# Mus musculus Maestro heat-like repeat family member 8 (Mroh8)

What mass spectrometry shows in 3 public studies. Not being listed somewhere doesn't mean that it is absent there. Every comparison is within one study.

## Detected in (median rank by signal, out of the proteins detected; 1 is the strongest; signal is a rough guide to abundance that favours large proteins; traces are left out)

- back skin: no. 640 of 3600 (1 study)
- forepaw: no. 730 of 3500 (1 study)
- sperm: no. 2400 of 4600 (2 studies, 2200 to 2600)